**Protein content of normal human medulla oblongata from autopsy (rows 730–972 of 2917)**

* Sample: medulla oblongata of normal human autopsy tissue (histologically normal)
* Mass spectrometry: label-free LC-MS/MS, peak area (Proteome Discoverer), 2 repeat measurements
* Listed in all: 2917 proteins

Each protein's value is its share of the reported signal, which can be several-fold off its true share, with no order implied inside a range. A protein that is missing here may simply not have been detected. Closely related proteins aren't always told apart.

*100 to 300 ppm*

| gene name | name |
| --- | --- |
| ACAA1 | 3-ketoacyl-CoA thiolase, peroxisomal |
| AGL | Glycogen debranching enzyme |
| AGT | Angiotensinogen |
| AHSA1 | Activator of 90 kDa heat shock protein ATPase homolog 1 |
| ATP2B2 | Plasma membrane calcium-transporting ATPase 2 |
| ATP5PB | ATP synthase peripheral stalk subunit b, mitochondrial |
| ATP5PD | ATP synthase peripheral stalk subunit d, mitochondrial |
| ATP6V1H | V-type proton ATPase subunit H |
| BCKDHB | 2-oxoisovalerate dehydrogenase subunit beta, mitochondrial |
| CAPNS2 | Calpain small subunit 2 |
| CARNS1 | Carnosine synthase 1 |
| COPS3 | COP9 signalosome complex subunit 3 |
| CPLX2 | Complexin-2 |
| DDB1 | DNA damage-binding protein 1 |
| MAP1LC3B2 | Microtubule-associated protein 1 light chain 3 beta 2 |
| MAT2B | Methionine adenosyltransferase 2 subunit beta |
| NAGK | N-acetyl-D-glucosamine kinase |
| NCAN | Neurocan core protein |
| NDUFS3 | NADH dehydrogenase [ubiquinone] iron-sulfur protein 3, mitochondrial |
| NUTF2 | Nuclear transport factor 2 |
| PADI1 | Protein-arginine deiminase type-1 |
| PNPO | Pyridoxine-5'-phosphate oxidase |
| PPIB | Peptidyl-prolyl cis-trans isomerase B |
| PSMC6 | 26S proteasome regulatory subunit 10B |
| PZP | Pregnancy zone protein |
| RAB18 | Ras-related protein Rab-18 |
| RBMX | RNA-binding motif protein, X chromosome |
| RBMXL1 | RNA binding motif protein, X-linked-like-1 |
| RPL7A | Large ribosomal subunit protein eL8 |
| RPLP0 | Large ribosomal subunit protein uL10 |
| SEPTIN3 | Neuronal-specific septin-3 |
| TST | Thiosulfate sulfurtransferase |
| UQCRH | Cytochrome b-c1 complex subunit 6, mitochondrial |
| VAMP2 | Vesicle-associated membrane protein 2 |

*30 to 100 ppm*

| gene | protein |
| --- | --- |
| ACAA2 | 3-ketoacyl-CoA thiolase, mitochondrial |
| ACBD7 | Acyl-CoA-binding domain-containing protein 7 |
| ACP1 | Low molecular weight phosphotyrosine protein phosphatase |
| ACTR2 | Actin-related protein 2 |
| ACYP1 | Acylphosphatase-1 |
| AHNAK2 | Protein AHNAK2 |
| AKR1C1 | Aldo-keto reductase family 1 member C1 |
| AKR1C2 | Aldo-keto reductase family 1 member C2 |
| AKR1C3 | Aldo-keto reductase family 1 member C3 |
| AMPH | Amphiphysin |
| ANK3 | Ankyrin-3 |
| ANLN | Anillin |
| ANP32A | Acidic leucine-rich nuclear phosphoprotein 32 family member A |
| AP1G2 | AP-1 complex subunit gamma-like 2 |
| AP2S1 | AP-2 complex subunit sigma |
| APMAP | Adipocyte plasma membrane-associated protein |
| ARL6IP1 | ADP-ribosylation factor-like protein 6-interacting protein 1 |
| ARPC5L | Actin-related protein 2/3 complex subunit 5-like protein |
| ARRB1 | Beta-arrestin-1 |
| ASRGL1 | Isoaspartyl peptidase/L-asparaginase |
| ATP2A2 | Sarcoplasmic/endoplasmic reticulum calcium ATPase 2 |
| ATP2B3 | Plasma membrane calcium-transporting ATPase 3 |
| ATP5F1D | ATP synthase F(1) complex subunit delta, mitochondrial |
| ATP6V1D | V-type proton ATPase subunit D |
| AUH | Methylglutaconyl-CoA hydratase, mitochondrial |
| BBOX1 | Gamma-butyrobetaine dioxygenase |
| BCAP31 | B-cell receptor-associated protein 31 |
| BLVRB | Flavin reductase (NADPH) |
| BROX | BRO1 domain-containing protein BROX |
| C11orf54 | Ester hydrolase C11orf54 |
| C3 | Complement C3 |
| CAB39 | Calcium-binding protein 39 |
| CAMK2A | Calcium/calmodulin-dependent protein kinase type II subunit alpha |
| CAP2 | Adenylyl cyclase-associated protein 2 |
| CAPG | Macrophage-capping protein |
| CAPNS1 | Calpain small subunit 1 |
| CARHSP1 | Calcium-regulated heat-stable protein 1 |
| CARS1 | Cysteine--tRNA ligase, cytoplasmic |
| CD47 | Leukocyte surface antigen CD47 |
| CD93 | Complement component C1q receptor |
| CDC37 | Hsp90 co-chaperone Cdc37 |
| CDS2 | Phosphatidate cytidylyltransferase 2 |
| CISD1 | CDGSH iron-sulfur domain-containing protein 1 |
| CLIC1 | Chloride intracellular channel protein 1 |
| CMPK1 | UMP-CMP kinase |
| CNTNAP1 | Contactin-associated protein 1 |
| COMT | Catechol O-methyltransferase |
| COPS4 | COP9 signalosome complex subunit 4 |
| CPNE2 | Copine-2 |
| CPNE4 | Copine-4 |
| CPNE5 | Copine-5 |
| CPNE6 | Copine-6 |
| CPNE7 | Copine-7 |
| CPNE8 | Copine-8 |
| CPNE9 | Copine-9 |
| CRABP1 | Cellular retinoic acid-binding protein 1 |
| CRKL | Crk-like protein |
| CRYM | Ketimine reductase mu-crystallin |
| CST3 | Cystatin-C |
| CSTB | Cystatin-B |
| CZIB | CXXC motif containing zinc binding protein |
| DBN1 | Drebrin |
| DCTN1 | Dynactin subunit 1 |
| DCXR | L-xylulose reductase |
| DGLUCY | D-glutamate cyclase, mitochondrial |
| DNAJC6 | Auxilin |
| DNM1L | Dynamin-1-like protein |
| DPP3 | Dipeptidyl peptidase 3 |
| DUSP3 | Dual specificity protein phosphatase 3 |
| EIF4A3 | Eukaryotic initiation factor 4A-III |
| EPB41L1 | Band 4.1-like protein 1 |
| EPB41L2 | Band 4.1-like protein 2 |
| ERLIN1 | Erlin-1 |
| FARSB | Phenylalanine--tRNA ligase beta subunit |
| FIS1 | Mitochondrial fission 1 protein |
| FLNB | Filamin-B |
| G6PD | Glucose-6-phosphate 1-dehydrogenase |
| GABARAPL2 | Gamma-aminobutyric acid receptor-associated protein-like 2 |
| GANAB | Neutral alpha-glucosidase AB |
| GATM | Glycine amidinotransferase, mitochondrial |
| GET3 | ATPase GET3 |
| GJA1 | Gap junction alpha-1 protein |
| GNAZ | Guanine nucleotide-binding protein G(z) subunit alpha |
| GNG4 | Guanine nucleotide-binding protein G(I)/G(S)/G(O) subunit gamma-4 |
| GPM6A | Neuronal membrane glycoprotein M6-a |
| GPS1 | COP9 signalosome complex subunit 1 |
| GSR | Glutathione reductase, mitochondrial |
| HEBP2 | Heme-binding protein 2 |
| HIBCH | 3-hydroxyisobutyryl-CoA hydrolase, mitochondrial |
| HNRNPA1 | Heterogeneous nuclear ribonucleoprotein A1 |
| HNRNPAB | Heterogeneous nuclear ribonucleoprotein A/B |
| HNRNPM | Heterogeneous nuclear ribonucleoprotein M |
| HNRNPR | Heterogeneous nuclear ribonucleoprotein R |
| HNRNPU | Heterogeneous nuclear ribonucleoprotein U |
| HPCA | Neuron-specific calcium-binding protein hippocalcin |
| HRAS | GTPase HRas |
| HSD17B12 | Very-long-chain 3-oxoacyl-CoA reductase |
| HSPB6 | Heat shock protein beta-6 |
| IDH1 | Isocitrate dehydrogenase [NADP] cytoplasmic |
| IDH3B | Isocitrate dehydrogenase [NAD] subunit beta, mitochondrial |
| IGSF8 | Immunoglobulin superfamily member 8 |
| INPP1 | Inositol polyphosphate 1-phosphatase |
| IPO5 | Importin-5 |
| ITPKA | Inositol-trisphosphate 3-kinase A |
| ITPKB | Inositol-trisphosphate 3-kinase B |
| JUP | Junction plakoglobin |
| KARS1 | Lysine--tRNA ligase |
| KCTD12 | BTB/POZ domain-containing protein KCTD12 |
| KIF5B | Kinesin-1 heavy chain |
| KLC3 | Kinesin light chain 3 |
| LTA4H | Leukotriene A-4 hydrolase |
| MAPRE1 | Microtubule-associated protein RP/EB family member 1 |
| MARCKSL1 | MARCKS-related protein |
| MCCC2 | Methylcrotonoyl-CoA carboxylase beta chain, mitochondrial |
| ME1 | NADP-dependent malic enzyme |
| ME2 | NAD-dependent malic enzyme, mitochondrial |
| ME3 | NADP-dependent malic enzyme, mitochondrial |
| MPI | Mannose-6-phosphate isomerase |
| MPST | 3-mercaptopyruvate sulfurtransferase |
| MYDGF | Myeloid-derived growth factor |
| MYH14 | Myosin-14 |
| NAE1 | NEDD8-activating enzyme E1 regulatory subunit |
| NAP1L4 | Nucleosome assembly protein 1-like 4 |
| NAPG | Gamma-soluble NSF attachment protein |
| NCALD | Neurocalcin-delta |
| NCL | Nucleolin |
| NDUFA10 | NADH dehydrogenase [ubiquinone] 1 alpha subcomplex subunit 10, mitochondrial |
| NDUFA4 | Cytochrome c oxidase subunit NDUFA4 |
| NDUFA5 | NADH dehydrogenase [ubiquinone] 1 alpha subcomplex subunit 5 |
| NDUFS1 | NADH-ubiquinone oxidoreductase 75 kDa subunit, mitochondrial |
| NDUFV1 | NADH dehydrogenase [ubiquinone] flavoprotein 1, mitochondrial |
| NQO2 | Ribosyldihydronicotinamide dehydrogenase [quinone] |
| NSFL1C | NSFL1 cofactor p47 |
| NTM | Neurotrimin |
| OGDH | 2-oxoglutarate dehydrogenase complex component E1 |
| OGDHL | 2-oxoglutarate dehydrogenase-like, mitochondrial |
| ORM1 | Alpha-1-acid glycoprotein 1 |
| PABPC1 | Polyadenylate-binding protein 1 |
| PABPC4 | Polyadenylate-binding protein 4 |
| PAFAH1B3 | Platelet-activating factor acetylhydrolase IB subunit alpha1 |
| PDAP1 | 28 kDa heat- and acid-stable phosphoprotein |
| PDCD6IP | Programmed cell death 6-interacting protein |
| PHB1 | Prohibitin 1 |
| PIP4K2B | Phosphatidylinositol 5-phosphate 4-kinase type-2 beta |
| PLCXD3 | PI-PLC X domain-containing protein 3 |
| PON2 | Serum paraoxonase/arylesterase 2 |
| PPP3CA | Protein phosphatase 3 catalytic subunit alpha |
| PPP3CC | Serine/threonine-protein phosphatase 2B catalytic subunit gamma isoform |
| PRAF2 | PRA1 family protein 2 |
| PREP | Prolyl endopeptidase |
| PRKACA | cAMP-dependent protein kinase catalytic subunit alpha |
| PRKACB | cAMP-dependent protein kinase catalytic subunit beta |
| PRKCA | Protein kinase C alpha type |
| PRPS1 | Ribose-phosphate pyrophosphokinase 1 |
| PSMA4 | Proteasome subunit alpha type-4 |
| PSMA7 | Proteasome subunit alpha type-7 |
| PSMA8 | Proteasome subunit alpha-type 8 |
| PSMB2 | Proteasome subunit beta type-2 |
| PSMB3 | Proteasome subunit beta type-3 |
| PSME1 | Proteasome activator complex subunit 1 |
| PTGR1 | Prostaglandin reductase 1 |
| PTPRA | Receptor-type tyrosine-protein phosphatase alpha |
| RAB21 | Ras-related protein Rab-21 |
| RAB5C | Ras-related protein Rab-5C |
| RACK1 | Small ribosomal subunit protein RACK1 |
| RANBP1 | Ran-specific GTPase-activating protein |
| RBMXL2 | RNA-binding motif protein, X-linked-like-2 |
| RBP1 | Retinol-binding protein 1 |
| RHOG | Rho-related GTP-binding protein RhoG |
| RPL11 | Large ribosomal subunit protein uL5 |
| RPL12 | Large ribosomal subunit protein uL11 |
| RPL13 | Large ribosomal subunit protein eL13 |
| RPL5 | Large ribosomal subunit protein uL18 |
| RPL7 | Large ribosomal subunit protein uL30 |
| RPS16 | Small ribosomal subunit protein uS9 |
| RPS2 | Small ribosomal subunit protein uS5 |
| RPS25 | Small ribosomal subunit protein eS25 |
| RPS7 | Small ribosomal subunit protein eS7 |
| RTN1 | Reticulon-1 |
| RTN3 | Reticulon-3 |
| SCCPDH | Saccharopine dehydrogenase-like oxidoreductase |
| SDHA | Succinate dehydrogenase [ubiquinone] flavoprotein subunit, mitochondrial |
| SEC14L2 | SEC14-like protein 2 |
| SFPQ | Splicing factor, proline- and glutamine-rich |
| SLC1A4 | Neutral amino acid transporter A |
| SLC25A11 | Mitochondrial 2-oxoglutarate/malate carrier protein |
| SLC6A11 | Sodium- and chloride-dependent GABA transporter 3 |
| SNAP25 | Synaptosomal-associated protein 25 |
| SNX12 | Sorting nexin-12 |
| SPTBN2 | Spectrin beta chain, non-erythrocytic 2 |
| STX7 | Syntaxin-7 |
| SUCLA2 | Succinate--CoA ligase [ADP-forming] subunit beta, mitochondrial |
| SYNCRIP | Heterogeneous nuclear ribonucleoprotein Q |
| SYNGR1 | Synaptogyrin-1 |
| SYNJ1 | Synaptojanin-1 |
| TBCB | Tubulin-folding cofactor B |
| TKFC | Triokinase/FMN cyclase |
| TPD52 | Tumor protein D52 |
| TSN | Translin |
| TXNL1 | Thioredoxin-like protein 1 |
| UQCRFS1 | Cytochrome b-c1 complex subunit Rieske, mitochondrial |
| UQCRFS1P1 | Putative cytochrome b-c1 complex subunit Rieske-like protein 1 |
| USP14 | Ubiquitin carboxyl-terminal hydrolase 14 |
| USP5 | Ubiquitin carboxyl-terminal hydrolase 5 |
| VCL | Vinculin |
| VDAC3 | Non-selective voltage-gated ion channel VDAC3 |
| VPS29 | Vacuolar protein sorting-associated protein 29 |
| VPS35 | Vacuolar protein sorting-associated protein 35 |
| XPNPEP1 | Xaa-Pro aminopeptidase 1 |